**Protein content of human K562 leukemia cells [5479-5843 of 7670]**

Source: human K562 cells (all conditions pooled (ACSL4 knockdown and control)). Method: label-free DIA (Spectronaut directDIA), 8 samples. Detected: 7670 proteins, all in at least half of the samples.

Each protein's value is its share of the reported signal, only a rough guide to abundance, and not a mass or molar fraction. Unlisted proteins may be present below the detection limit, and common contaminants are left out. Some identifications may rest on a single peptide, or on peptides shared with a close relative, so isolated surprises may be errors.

| gene | accession | description | share (ppm) |
| --- | --- | --- | --- |
| EAPP | Q56P03 | E2F-associated phosphoprotein | 6.7 |
| CDCP1 | Q9H5V8 | CUB domain-containing protein 1 | 6.7 |
| SHC2 | P98077 | SHC-transforming protein 2 | 6.7 |
| C1orf174 | Q8IYL3 | UPF0688 protein C1orf174 | 6.7 |
| LPGAT1 | Q92604 | Acyl-CoA:lysophosphatidylglycerol acyltransferase 1 | 6.7 |
| PCDH11X/PCDH11Y | Q9BZA7 | Protocadherin-11 X-linked | 6.7 |
| ZNG1B | Q8IUF1 | Zinc-regulated GTPase metalloprotein activator 1B | 6.7 |
| CEBPB | P17676 | CCAAT/enhancer-binding protein beta | 6.7 |
| CUX1 | P39880 | Homeobox protein cut-like 1 | 6.7 |
| ACTR6 | Q9GZN1 | Actin-related protein 6 | 6.7 |
| OTUD5 | Q96G74 | OTU domain-containing protein 5 | 6.7 |
| SPDL1 | Q96EA4 | Protein Spindly | 6.7 |
| WDR59 | Q6PJI9 | GATOR2 complex protein WDR59 | 6.7 |
| MANBA | O00462 | Beta-mannosidase | 6.7 |
| MAN2A2 | P49641 | Alpha-mannosidase 2x | 6.7 |
| TMEM242 | Q9NWH2 | Transmembrane protein 242 | 6.7 |
| ENSEMBL:ENSBTAP00000007350 | ENSEMBL:ENSBTAP00000007350 | taurus) similar to Complement C4-A precursor | 6.7 |
| TRIM32 | Q13049 | E3 ubiquitin-protein ligase TRIM32 | 6.7 |
| ZNF292 | O60281 | Zinc finger protein 292 | 6.7 |
| IKZF3 | Q9UKT9 | Zinc finger protein Aiolos | 6.7 |
| PLXNA1 | Q9UIW2 | Plexin-A1 | 6.7 |
| TENT4B | Q8NDF8 | Terminal nucleotidyltransferase 4B | 6.7 |
| ACVR1 | Q04771 | Activin receptor type-1 | 6.7 |
| GLIPR2 | Q9H4G4 | Golgi-associated plant pathogenesis-related protein 1 | 6.7 |
| PPP1R12C | Q9BZL4 | Protein phosphatase 1 regulatory subunit 12C | 6.7 |
| OIP5 | O43482 | Protein Mis18-beta | 6.7 |
| JMJD4 | Q9H9V9 | 2-oxoglutarate and iron-dependent oxygenase JMJD4 | 6.7 |
| ARSB | P15848 | Arylsulfatase B | 6.7 |
| PTGR1 | Q14914 | Prostaglandin reductase 1 | 6.7 |
| ZBED1 | O96006 | E3 SUMO-protein ligase ZBED1 | 6.6 |
| SEC14L1 | Q92503 | SEC14-like protein 1 | 6.6 |
| MCUR1 | Q96AQ8 | Mitochondrial calcium uniporter regulator 1 | 6.6 |
| NOPCHAP1 | Q8N5I9 | NOP protein chaperone 1 | 6.6 |
| RAI14 | Q9P0K7 | Ankycorbin | 6.6 |
| MTO1 | Q9Y2Z2 | 5-taurinomethyluridine-[tRNA] synthase subunit MTO1, mitochondrial | 6.6 |
| SGO1 | Q5FBB7 | Shugoshin 1 | 6.6 |
| MIDEAS | Q6PJG2 | Mitotic deacetylase-associated SANT domain protein | 6.6 |
| TMEM185A | Q8NFB2 | Transmembrane protein 185A | 6.6 |
| RAP1GAP | P47736 | Rap1 GTPase-activating protein 1 | 6.6 |
| ENGASE | Q8NFI3 | Cytosolic endo-beta-N-acetylglucosaminidase | 6.6 |
| SETDB1 | Q15047 | Histone-lysine N-methyltransferase SETDB1 | 6.6 |
| NCOA3 | Q9Y6Q9 | Nuclear receptor coactivator 3 | 6.6 |
| WASHC2C | Q9Y4E1 | WASH complex subunit 2C | 6.6 |
| GCC1 | Q96CN9 | GRIP and coiled-coil domain-containing protein 1 | 6.6 |
| MEF2D | Q14814 | Myocyte-specific enhancer factor 2D | 6.6 |
| BLOC1S6 | Q9UL45 | Biogenesis of lysosome-related organelles complex 1 subunit 6 | 6.6 |
| CEP43 | O95684 | Centrosomal protein 43 | 6.6 |
| GLTP | Q9NZD2 | Glycolipid transfer protein | 6.6 |
| FIZ1 | Q96SL8 | Flt3-interacting zinc finger protein 1 | 6.6 |
| EXT2 | Q93063 | Exostosin-2 | 6.6 |
| SYNJ2 | O15056 | Synaptojanin-2 | 6.6 |
| OXR1 | Q8N573 | Oxidation resistance protein 1 | 6.6 |
| KCTD1 | Q719H9 | BTB/POZ domain-containing protein KCTD1 | 6.6 |
| YIPF5 | Q969M3 | Protein YIPF5 | 6.6 |
| NKAPD1 | Q6ZUT1 | Uncharacterized protein NKAPD1 | 6.6 |
| BNIP2 | Q12982 | BCL2/adenovirus E1B 19 kDa protein-interacting protein 2 | 6.6 |
| STAM2 | O75886 | Signal transducing adapter molecule 2 | 6.6 |
| SOS1 | Q07889 | Son of sevenless homolog 1 | 6.6 |
| FBRS | Q9HAH7 | Probable fibrosin-1 | 6.6 |
| RRAS2 | P62070 | Ras-related protein R-Ras2 | 6.6 |
| ERGIC3 | Q9Y282 | Endoplasmic reticulum-Golgi intermediate compartment protein 3 | 6.6 |
| PAN2 | Q504Q3 | PAN2-PAN3 deadenylation complex catalytic subunit PAN2 | 6.6 |
| TEAD1 | P28347 | Transcriptional enhancer factor TEF-1 | 6.5 |
| MRPL52 | Q86TS9 | Large ribosomal subunit protein mL52 | 6.5 |
| ANKRD52 | Q8NB46 | Serine/threonine-protein phosphatase 6 regulatory ankyrin repeat subunit C | 6.5 |
| UXT | Q9UBK9 | Protein UXT | 6.5 |
| GSTZ1 | O43708 | Maleylacetoacetate isomerase | 6.5 |
| JUNB | P17275 | Transcription factor JunB | 6.5 |
| TOR2A | Q5JU69 | Torsin-2A | 6.5 |
| SLC35B1 | P78383 | Solute carrier family 35 member B1 | 6.5 |
| DDX59 | Q5T1V6 | Probable ATP-dependent RNA helicase DDX59 | 6.5 |
| SMDT1 | Q9H4I9 | Essential MCU regulator, mitochondrial | 6.5 |
| MRTFA | Q969V6 | Myocardin-related transcription factor A | 6.5 |
| SELENOO | Q9BVL4 | Protein adenylyltransferase SelO, mitochondrial | 6.5 |
| ZNF830 | Q96NB3 | Zinc finger protein 830 | 6.5 |
| POM121 | Q96HA1 | Nuclear envelope pore membrane protein POM 121 | 6.5 |
| TNIK | Q9UKE5 | TRAF2 and NCK-interacting protein kinase | 6.5 |
| CKAP2L | Q8IYA6 | Cytoskeleton-associated protein 2-like | 6.5 |
| ZNF318 | Q5VUA4 | Zinc finger protein 318 | 6.5 |
| MRPL42 | Q9Y6G3 | Large ribosomal subunit protein mL42 | 6.5 |
| KCNAB2 | Q13303 | Voltage-gated potassium channel subunit beta-2 | 6.5 |
| PIK3CD | O00329 | Phosphatidylinositol 4,5-bisphosphate 3-kinase catalytic subunit delta isoform | 6.5 |
| URGCP | Q8TCY9 | Up-regulator of cell proliferation | 6.5 |
| LRRC58 | Q96CX6 | Leucine-rich repeat-containing protein 58 | 6.5 |
| TBC1D1 | Q86TI0 | TBC1 domain family member 1 | 6.5 |
| DYNC2I2 | Q96EX3 | Cytoplasmic dynein 2 intermediate chain 2 | 6.4 |
| MAPK10 | P53779 | Mitogen-activated protein kinase 10 | 6.4 |
| SLC25A25 | Q6KCM7 | Mitochondrial adenyl nucleotide antiporter SLC25A25 | 6.4 |
| BET1L | Q9NYM9 | BET1-like protein | 6.4 |
| WDR45 | Q9Y484 | WD repeat domain phosphoinositide-interacting protein 4 | 6.4 |
| SLC43A1 | O75387 | Large neutral amino acids transporter small subunit 3 | 6.4 |
| INPP5B | P32019 | Type II inositol 1,4,5-trisphosphate 5-phosphatase | 6.4 |
| DVL1 | O14640 | Segment polarity protein dishevelled homolog DVL-1 | 6.4 |
| FOXP1 | Q9H334 | Forkhead box protein P1 | 6.4 |
| PFDN5 | Q99471 | Prefoldin subunit 5 | 6.4 |
| NDOR1 | Q9UHB4 | NADPH-dependent diflavin oxidoreductase 1 | 6.4 |
| ATP13A3 | Q9H7F0 | Polyamine-transporting ATPase 13A3 | 6.4 |
| ARNT | P27540 | Aryl hydrocarbon receptor nuclear translocator | 6.4 |
| NR2F2 | P24468 | COUP transcription factor 2 | 6.4 |
| TYW3 | Q6IPR3 | tRNA wybutosine-synthesizing protein 3 homolog | 6.4 |
| GLRX5 | Q86SX6 | Glutaredoxin-related protein 5, mitochondrial | 6.4 |
| CAST | P20810 | Calpastatin | 6.4 |
| KIAA0319L | Q8IZA0 | Dyslexia-associated protein KIAA0319-like protein | 6.4 |
| KIFAP3 | Q92845 | Kinesin-associated protein 3 | 6.4 |
| SCPEP1 | Q9HB40 | Retinoid-inducible serine carboxypeptidase | 6.4 |
| OGFOD2 | Q6N063 | 2-oxoglutarate and iron-dependent oxygenase domain-containing protein 2 | 6.4 |
| CIR1 | Q86X95 | Corepressor interacting with RBPJ 1 | 6.4 |
| RBL1 | P28749 | Retinoblastoma-like protein 1 | 6.4 |
| PABPC5 | Q96DU9 | Polyadenylate-binding protein 5 | 6.4 |
| DOCK10 | Q96BY6 | Dedicator of cytokinesis protein 10 | 6.4 |
| KDM4B | O94953 | Lysine-specific demethylase 4B | 6.4 |
| ZBTB21 | Q9ULJ3 | Zinc finger and BTB domain-containing protein 21 | 6.4 |
| ITSN1 | Q15811 | Intersectin-1 | 6.4 |
| ZNF281 | Q9Y2X9 | Zinc finger protein 281 | 6.4 |
| SAGE1 | Q9NXZ1 | Sarcoma antigen 1 | 6.4 |
| SCARB2 | Q14108 | Lysosome membrane protein 2 | 6.4 |
| ESRRA | P11474 | Steroid hormone receptor ERR1 | 6.4 |
| SRSF8 | Q9BRL6 | Serine/arginine-rich splicing factor 8 | 6.4 |
| POLR3K | Q9Y2Y1 | DNA-directed RNA polymerase III subunit RPC10 | 6.4 |
| JARID2 | Q92833 | Protein Jumonji | 6.4 |
| CENPE | Q02224 | Centromere-associated protein E | 6.4 |
| EXD2 | Q9NVH0 | Exonuclease 3'-5' domain-containing protein 2 | 6.4 |
| SLC25A33 | Q9BSK2 | Solute carrier family 25 member 33 | 6.4 |
| CCDC183 | Q5T5S1 | Coiled-coil domain-containing protein 183 | 6.3 |
| HUS1 | O60921 | Checkpoint protein HUS1 | 6.3 |
| RETREG2 | Q8NC44 | Reticulophagy regulator 2 | 6.3 |
| TDG | Q13569 | G/T mismatch-specific thymine DNA glycosylase | 6.3 |
| PLCG2 | P16885 | 1-phosphatidylinositol 4,5-bisphosphate phosphodiesterase gamma-2 | 6.3 |
| CYRIA | Q9H0Q0 | CYFIP-related Rac1 interactor A | 6.3 |
| PRDM11 | Q9NQV5 | PR domain-containing protein 11 | 6.3 |
| ATXN3 | P54252 | Ataxin-3 | 6.3 |
| TBC1D7 | Q9P0N9 | TBC1 domain family member 7 | 6.3 |
| PPP6R2 | O75170 | Serine/threonine-protein phosphatase 6 regulatory subunit 2 | 6.3 |
| RRAGA | Q7L523 | Ras-related GTP-binding protein A | 6.3 |
| METTL17 | Q9H7H0 | Ribosome assembly protein METTL17, mitochondrial | 6.3 |
| MRFAP1 | Q9Y605 | MORF4 family-associated protein 1 | 6.3 |
| SELENOS | Q9BQE4 | Selenoprotein S | 6.3 |
| AGA | P20933 | N(4)-(beta-N-acetylglucosaminyl)-L-asparaginase | 6.3 |
| ACAP1 | Q15027 | Arf-GAP with coiled-coil, ANK repeat and PH domain-containing protein 1 | 6.3 |
| NAA16 | Q6N069 | N-alpha-acetyltransferase 16, NatA auxiliary subunit | 6.3 |
| RETSAT | Q6NUM9 | All-trans-retinol 13,14-reductase | 6.3 |
| SPATS2L | Q9NUQ6 | SPATS2-like protein | 6.3 |
| BMI1 | P35226 | Polycomb complex protein BMI-1 | 6.3 |
| SYS1 | Q8N2H4 | Protein SYS1 homolog | 6.3 |
| PARL | Q9H300 | Presenilin-associated rhomboid-like protein, mitochondrial | 6.3 |
| KMT5A | Q9NQR1 | N-lysine methyltransferase KMT5A | 6.3 |
| TMEM50B | P56557 | Transmembrane protein 50B | 6.3 |
| GCA | P28676 | Grancalcin | 6.3 |
| GORASP1 | Q9BQQ3 | Golgi reassembly-stacking protein 1 | 6.3 |
| ARHGAP45 | Q92619 | Rho GTPase-activating protein 45 | 6.2 |
| RAD54L2 | Q9Y4B4 | Helicase ARIP4 | 6.2 |
| MGA | Q8IWI9 | MAX gene-associated protein | 6.2 |
| TAF11 | Q15544 | Transcription initiation factor TFIID subunit 11 | 6.2 |
| USP42 | Q9H9J4 | Ubiquitin carboxyl-terminal hydrolase 42 | 6.2 |
| ATP2C1 | P98194 | Calcium-transporting ATPase type 2C member 1 | 6.2 |
| PTPRE | P23469 | Receptor-type tyrosine-protein phosphatase epsilon | 6.2 |
| LLPH | Q9BRT6 | Protein LLP homolog | 6.2 |
| LMBRD1 | Q9NUN5 | Lysosomal cobalamin transport escort protein LMBD1 | 6.2 |
| KIF20B | Q96Q89 | Kinesin-like protein KIF20B | 6.2 |
| KCTD10 | Q9H3F6 | BTB/POZ domain-containing adapter for CUL3-mediated RhoA degradation protein 3 | 6.2 |
| ANO6 | Q4KMQ2 | Anoctamin-6 | 6.2 |
| RFX2 | P48378 | DNA-binding protein RFX2 | 6.2 |
| JUND | P17535 | Transcription factor JunD | 6.2 |
| EPB41L5 | Q9HCM4 | Band 4.1-like protein 5 | 6.2 |
| MYO1B | O43795 | Unconventional myosin-Ib | 6.2 |
| FAM3A | P98173 | Protein FAM3A | 6.2 |
| AFTPH | Q6ULP2 | Aftiphilin | 6.2 |
| FCHO2 | Q0JRZ9 | F-BAR domain only protein 2 | 6.2 |
| PIK3AP1 | Q6ZUJ8 | Phosphoinositide 3-kinase adapter protein 1 | 6.2 |
| ERCC5 | P28715 | DNA excision repair protein ERCC-5 | 6.2 |
| NEBL | O76041 | Nebulette | 6.2 |
| ASPH | Q12797 | Aspartyl/asparaginyl beta-hydroxylase | 6.2 |
| SYNJ1 | O43426 | Synaptojanin-1 | 6.2 |
| ATP6V1F | Q16864 | V-type proton ATPase subunit F | 6.2 |
| ATP11B | Q9Y2G3 | Phospholipid-transporting ATPase IF | 6.2 |
| MTMR14 | Q8NCE2 | Phosphatidylinositol-3,5-bisphosphate 3-phosphatase MTMR14 | 6.2 |
| TRAPPC6A | O75865 | Trafficking protein particle complex subunit 6A | 6.2 |
| KANSL1 | Q7Z3B3 | KAT8 regulatory NSL complex subunit 1 | 6.1 |
| RAD51C | O43502 | DNA repair protein RAD51 homolog 3 | 6.1 |
| TRIM44 | Q96DX7 | Tripartite motif-containing protein 44 | 6.1 |
| TRIM41 | Q8WV44 | E3 ubiquitin-protein ligase TRIM41 | 6.1 |
| IVNS1ABP | Q9Y6Y0 | Influenza virus NS1A-binding protein | 6.1 |
| TOP1MT | Q969P6 | DNA topoisomerase I, mitochondrial | 6.1 |
| GTF3C6 | Q969F1 | General transcription factor 3C polypeptide 6 | 6.1 |
| SMCR8 | Q8TEV9 | Guanine nucleotide exchange protein SMCR8 | 6.1 |
| ZCCHC7 | Q8N3Z6 | Zinc finger CCHC domain-containing protein 7 | 6.1 |
| BCAR1 | P56945 | Breast cancer anti-estrogen resistance protein 1 | 6.1 |
| SELENOF | O60613 | Selenoprotein F | 6.1 |
| SF3B5 | Q9BWJ5 | Splicing factor 3B subunit 5 | 6.1 |
| SLC25A40 | Q8TBP6 | Mitochondrial glutathione transporter SLC25A40 | 6.1 |
| DSN1 | Q9H410 | Kinetochore-associated protein DSN1 homolog | 6.1 |
| MSL1 | Q68DK7 | Male-specific lethal 1 homolog | 6.1 |
| ICAM2 | P13598 | Intercellular adhesion molecule 2 | 6.1 |
| FOXO3 | O43524 | Forkhead box protein O3 | 6.1 |
| SAMD9 | Q5K651 | Sterile alpha motif domain-containing protein 9 | 6.1 |
| GOLGA4 | Q13439 | Golgin subfamily A member 4 | 6.1 |
| APOL2 | Q9BQE5 | Apolipoprotein L2 | 6.1 |
| KLF1 | Q13351 | Krueppel-like factor 1 | 6.1 |
| ZNF430 | Q9H8G1 | Zinc finger protein 430 | 6.1 |
| L3MBTL3 | Q96JM7 | Lethal(3)malignant brain tumor-like protein 3 | 6.1 |
| PRPF18 | Q99633 | Pre-mRNA-splicing factor 18 | 6.1 |
| ABHD4 | Q8TB40 | (Lyso)-N-acylphosphatidylethanolamine lipase | 6.1 |
| CASTOR2 | A6NHX0 | Cytosolic arginine sensor for mTORC1 subunit 2 | 6.1 |
| PLD1 | Q13393 | Phospholipase D1 | 6.1 |
| ATF6 | P18850 | Cyclic AMP-dependent transcription factor ATF-6 alpha | 6.1 |
| C4A | P0C0L4 | Complement C4-A | 6.1 |
| SNX11 | Q9Y5W9 | Sorting nexin-11 | 6 |
| ADPRH | P54922 | ADP-ribosylhydrolase ARH1 | 6 |
| ZNF800 | Q2TB10 | Zinc finger protein 800 | 6 |
| PEX7 | O00628 | Peroxisomal targeting signal 2 receptor | 6 |
| ATR | Q13535 | Serine/threonine-protein kinase ATR | 6 |
| STX16 | O14662 | Syntaxin-16 | 6 |
| C2orf69 | Q8N8R5 | Mitochondrial protein C2orf69 | 6 |
| IP6K1 | Q92551 | Inositol hexakisphosphate kinase 1 | 6 |
| MTCL2 | O94964 | Microtubule cross-linking factor 2 | 6 |
| DERA | Q9Y315 | Deoxyribose-phosphate aldolase | 6 |
| LCMT2 | O60294 | tRNA wybutosine-synthesizing protein 4 | 6 |
| BRD8 | Q9H0E9 | Bromodomain-containing protein 8 | 6 |
| ACTR5 | Q9H9F9 | Actin-related protein 5 | 6 |
| JADE3 | Q92613 | Protein Jade-3 | 6 |
| PGM2L1 | Q6PCE3 | Glucose 1,6-bisphosphate synthase | 6 |
| RNF114 | Q9Y508 | E3 ubiquitin-protein ligase RNF114 | 6 |
| CERS5 | Q8N5B7 | Ceramide synthase 5 | 6 |
| OR8I2 | Q8N0Y5 | Olfactory receptor 8I2 | 6 |
| TFR2 | Q9UP52 | Transferrin receptor protein 2 | 6 |
| ARRB2 | P32121 | Beta-arrestin-2 | 6 |
| TTC7B | Q86TV6 | Tetratricopeptide repeat protein 7B | 6 |
| MINDY4 | Q4G0A6 | Probable ubiquitin carboxyl-terminal hydrolase MINDY-4 | 6 |
| ITPRIP | Q8IWB1 | Inositol 1,4,5-trisphosphate receptor-interacting protein | 6 |
| AGFG2 | O95081 | Arf-GAP domain and FG repeat-containing protein 2 | 6 |
| GABARAPL1 | Q9H0R8 | Gamma-aminobutyric acid receptor-associated protein-like 1 | 6 |
| TENT2 | Q6PIY7 | Poly(A) RNA polymerase GLD2 | 6 |
| LAPTM5 | Q13571 | Lysosomal-associated transmembrane protein 5 | 6 |
| WASF1 | Q92558 | Actin-binding protein WASF1 | 6 |
| RNF187 | Q5TA31 | E3 ubiquitin-protein ligase RNF187 | 6 |
| CSNK1G3 | Q9Y6M4 | Casein kinase I isoform gamma-3 | 6 |
| BIRC2 | Q13490 | Baculoviral IAP repeat-containing protein 2 | 6 |
| SLFN11 | Q7Z7L1 | Schlafen family member 11 | 6 |
| ENSEMBL:ENSBTAP00000018229 | ENSEMBL:ENSBTAP00000018229 | taurus) 54 kDa protein | 6 |
| RLIM | Q9NVW2 | E3 ubiquitin-protein ligase RLIM | 6 |
| GGNBP2 | Q9H3C7 | Gametogenetin-binding protein 2 | 6 |
| LIMS1 | P48059 | LIM and senescent cell antigen-like-containing domain protein 1 | 6 |
| FAM111B | Q6SJ93 | Serine protease FAM111B | 6 |
| PYROXD1 | Q8WU10 | Pyridine nucleotide-disulfide oxidoreductase domain-containing protein 1 | 6 |
| GBP2 | P32456 | Guanylate-binding protein 2 | 6 |
| DMXL2 | Q8TDJ6 | DmX-like protein 2 | 5.9 |
| WDR47 | O94967 | WD repeat-containing protein 47 | 5.9 |
| ZFYVE1 | Q9HBF4 | Zinc finger FYVE domain-containing protein 1 | 5.9 |
| SMG6 | Q86US8 | Telomerase-binding protein EST1A | 5.9 |
| B3GNT2 | Q9NY97 | N-acetyllactosaminide beta-1,3-N-acetylglucosaminyltransferase 2 | 5.9 |
| STK11IP | Q8N1F8 | Serine/threonine-protein kinase 11-interacting protein | 5.9 |
| FBXO44 | Q9H4M3 | F-box only protein 44 | 5.9 |
| USP12 | O75317 | Ubiquitin carboxyl-terminal hydrolase 12 | 5.9 |
| MOB3B | Q86TA1 | MOB kinase activator 3B | 5.9 |
| NFRKB | Q6P4R8 | Nuclear factor related to kappa-B-binding protein | 5.9 |
| CALCOCO2 | Q13137 | Calcium-binding and coiled-coil domain-containing protein 2 | 5.9 |
| ACTR1B | P42025 | Beta-centractin | 5.9 |
| KMT2C | Q8NEZ4 | Histone-lysine N-methyltransferase 2C | 5.9 |
| PPP1R2 | P41236 | Protein phosphatase inhibitor 2 | 5.9 |
| YTHDF1 | Q9BYJ9 | YTH domain-containing family protein 1 | 5.9 |
| LLGL1 | Q15334 | Lethal(2) giant larvae protein homolog 1 | 5.9 |
| PUSL1 | Q8N0Z8 | tRNA pseudouridine synthase-like 1 | 5.9 |
| CDK17 | Q00537 | Cyclin-dependent kinase 17 | 5.9 |
| RASA2 | Q15283 | Ras GTPase-activating protein 2 | 5.9 |
| RSBN1 | Q5VWQ0 | Lysine-specific demethylase 9 | 5.9 |
| ACTMAP | Q5BKX5 | Actin maturation protease | 5.9 |
| ARHGEF18 | Q6ZSZ5 | Rho guanine nucleotide exchange factor 18 | 5.9 |
| FADD | Q13158 | FAS-associated death domain protein | 5.9 |
| TPRG1L | Q5T0D9 | Tumor protein p63-regulated gene 1-like protein | 5.9 |
| DOHH | Q9BU89 | Deoxyhypusine hydroxylase | 5.9 |
| NDUFS6 | O75380 | NADH dehydrogenase [ubiquinone] iron-sulfur protein 6, mitochondrial | 5.9 |
| DUS1L | Q6P1R4 | tRNA-dihydrouridine(16/17) synthase [NAD(P)(+)]-like | 5.9 |
| FBXW9 | Q5XUX1 | F-box/WD repeat-containing protein 9 | 5.9 |
| MCUB | Q9NWR8 | Calcium uniporter regulatory subunit MCUb, mitochondrial | 5.9 |
| YIF1A | O95070 | Protein YIF1A | 5.9 |
| MOCS3 | O95396 | Adenylyltransferase and sulfurtransferase MOCS3 | 5.8 |
| CHTF8 | P0CG13 | Chromosome transmission fidelity protein 8 homolog | 5.8 |
| AFG1L | Q8WV93 | AFG1-like ATPase | 5.8 |
| ERCC1 | P07992 | DNA excision repair protein ERCC-1 | 5.8 |
| RHCE/RHD | P18577 | Blood group Rh(CE) polypeptide | 5.8 |
| PFDN1 | O60925 | Prefoldin subunit 1 | 5.8 |
| INTS15 | Q96N11 | Integrator complex subunit 15 | 5.8 |
| UBB/UBC | P0CG47 | Polyubiquitin-B | 5.8 |
| MYCBP | Q99417 | c-Myc-binding protein | 5.8 |
| RAD51 | Q06609 | DNA repair protein RAD51 homolog 1 | 5.8 |
| SCRN2 | Q96FV2 | Secernin-2 | 5.8 |
| CALCOCO1 | Q9P1Z2 | Calcium-binding and coiled-coil domain-containing protein 1 | 5.8 |
| WDR46 | O15213 | WD repeat-containing protein 46 | 5.8 |
| TAF9B | Q9HBM6 | Transcription initiation factor TFIID subunit 9B | 5.8 |
| DNA2 | P51530 | DNA replication ATP-dependent helicase/nuclease DNA2 | 5.8 |
| GK | P32189 | Glycerol kinase | 5.8 |
| HMG20B | Q9P0W2 | SWI/SNF-related matrix-associated actin-dependent regulator of chromatin subfamily E member 1-related | 5.8 |
| USP38 | Q8NB14 | Ubiquitin carboxyl-terminal hydrolase 38 | 5.8 |
| E4F1 | Q66K89 | Transcription factor E4F1 | 5.8 |
| CPTP | Q5TA50 | Ceramide-1-phosphate transfer protein | 5.8 |
| VTI1A | Q96AJ9 | Vesicle transport through interaction with t-SNAREs homolog 1A | 5.8 |
| RILPL1 | Q5EBL4 | RILP-like protein 1 | 5.8 |
| PER3 | P56645 | Period circadian protein homolog 3 | 5.8 |
| EXOC3L2 | Q2M3D2 | Exocyst complex component 3-like protein 2 | 5.8 |
| LIMD1 | Q9UGP4 | LIM domain-containing protein 1 | 5.8 |
| NANP | Q8TBE9 | N-acylneuraminate-9-phosphatase | 5.8 |
| MTM1 | Q13496 | Myotubularin | 5.8 |
| SLC67A1 | Q96BI1 | Solute carrier family 67 member A1 | 5.8 |
| LRCH1 | Q9Y2L9 | Leucine-rich repeat and calponin homology domain-containing protein 1 | 5.8 |
| TANC1 | Q9C0D5 | Protein TANC1 | 5.8 |
| MIA2 | Q96PC5 | Melanoma inhibitory activity protein 2 | 5.8 |
| GEMIN7 | Q9H840 | Gem-associated protein 7 | 5.8 |
| E2F8 | A0AVK6 | Transcription factor E2F8 | 5.8 |
| PPM1H | Q9ULR3 | Protein phosphatase 1H | 5.8 |
| EMC10 | Q5UCC4 | ER membrane protein complex subunit 10 | 5.8 |
| IL17RA | Q96F46 | Interleukin-17 receptor A | 5.8 |
| VMA22 | Q96NT0 | Vacuolar ATPase assembly protein VMA22 | 5.8 |
| CNN1 | P51911 | Calponin-1 | 5.8 |
| ARG2 | P78540 | Arginase-2, mitochondrial | 5.8 |
| GPN2 | Q9H9Y4 | GPN-loop GTPase 2 | 5.8 |
| TYW5 | A2RUC4 | tRNA wybutosine-synthesizing protein 5 | 5.8 |
| DBI | P07108 | Acyl-CoA-binding protein | 5.8 |
| SLC25A52/SLC25A51 | Q3SY17 | Mitochondrial nicotinamide adenine dinucleotide transporter SLC25A52 | 5.8 |
| HECTD4 | Q9Y4D8 | Probable E3 ubiquitin-protein ligase HECTD4 | 5.8 |
| NDRG1 | Q92597 | Protein NDRG1 | 5.8 |
| DIPK2A | Q8NDZ4 | Divergent protein kinase domain 2A | 5.8 |
| PARP14 | Q460N5 | Protein mono-ADP-ribosyltransferase PARP14 | 5.8 |
| PIPSL | A2A3N6 | Putative PIP5K1A and PSMD4-like protein | 5.8 |
| FTH1 | P02794 | Ferritin heavy chain | 5.7 |
| HAUS3 | Q68CZ6 | HAUS augmin-like complex subunit 3 | 5.7 |
| LARP1B | Q659C4 | La-related protein 1B | 5.7 |
| TNFAIP8L2 | Q6P589 | Tumor necrosis factor alpha-induced protein 8-like protein 2 | 5.7 |
| TEPSIN | Q96N21 | AP-4 complex accessory subunit Tepsin | 5.7 |
| RP9 | Q8TA86 | Retinitis pigmentosa 9 protein | 5.7 |
| GLIPR1 | P48060 | Glioma pathogenesis-related protein 1 | 5.7 |
| ALG10 | Q5BKT4 | Dol-P-Glc:Glc(2)Man(9)GlcNAc(2)-PP-Dol alpha-1,2-glucosyltransferase | 5.7 |
| APBB1IP | Q7Z5R6 | Amyloid beta A4 precursor protein-binding family B member 1-interacting protein | 5.7 |
| UTP23 | Q9BRU9 | rRNA-processing protein UTP23 homolog | 5.7 |
| VWA5A | O00534 | von Willebrand factor A domain-containing protein 5A | 5.7 |
| TMEM237 | Q96Q45 | Transmembrane protein 237 | 5.7 |
| GTPBP6 | O43824 | Putative GTP-binding protein 6 | 5.7 |
| PPTC7 | Q8NI37 | Protein phosphatase PTC7 homolog | 5.7 |
| UHRF2 | Q96PU4 | E3 ubiquitin-protein ligase UHRF2 | 5.7 |
| NES | P48681 | Nestin | 5.7 |
| PCIF1 | Q9H4Z3 | mRNA (2'-O-methyladenosine-N(6)-)-methyltransferase | 5.7 |
| RCCD1 | A6NED2 | RCC1 domain-containing protein 1 | 5.7 |
| WWP2 | O00308 | NEDD4-like E3 ubiquitin-protein ligase WWP2 | 5.7 |
| DDHD1 | Q8NEL9 | Phospholipase DDHD1 | 5.7 |
| RFK | Q969G6 | Riboflavin kinase | 5.7 |
| GDE1 | Q9NZC3 | Glycerophosphodiester phosphodiesterase 1 | 5.7 |
| DNAH17 | Q9UFH2 | Dynein axonemal heavy chain 17 | 5.7 |
| OCRL | Q01968 | Inositol polyphosphate 5-phosphatase OCRL | 5.7 |
| ZDHHC13 | Q8IUH4 | Palmitoyltransferase ZDHHC13 | 5.7 |
| ATG4C | Q96DT6 | Cysteine protease ATG4C | 5.7 |
| NUDT15 | Q9NV35 | Nucleotide triphosphate diphosphatase NUDT15 | 5.7 |
| TAPT1 | Q6NXT6 | Transmembrane anterior posterior transformation protein 1 homolog | 5.6 |
| EDRF1 | Q3B7T1 | Erythroid differentiation-related factor 1 | 5.6 |
| MAPKAP1 | Q9BPZ7 | Target of rapamycin complex 2 subunit MAPKAP1 | 5.6 |
| CLCN5 | P51795 | H(+)/Cl(-) exchange transporter 5 | 5.6 |
| TRAPPC6B | Q86SZ2 | Trafficking protein particle complex subunit 6B | 5.6 |
| CST5 | P28325 | Cystatin-D | 5.6 |
| ZMYM1 | Q5SVZ6 | Zinc finger MYM-type protein 1 | 5.6 |
| TRIOBP | Q9H2D6 | TRIO and F-actin-binding protein | 5.6 |
| EHD2 | Q9NZN4 | EH domain-containing protein 2 | 5.6 |
| RPL37 | P61927 | Large ribosomal subunit protein eL37 | 5.6 |
| TARBP1 | Q13395 | tRNA (guanosine(18)-2'-O)-methyltransferase TARBP1 | 5.6 |
| KDM3A | Q9Y4C1 | Lysine-specific demethylase 3A | 5.6 |
| CEP55 | Q53EZ4 | Centrosomal protein of 55 kDa | 5.6 |
| RBM38 | Q9H0Z9 | RNA-binding protein 38 | 5.6 |
| MASTL | Q96GX5 | Serine/threonine-protein kinase greatwall | 5.6 |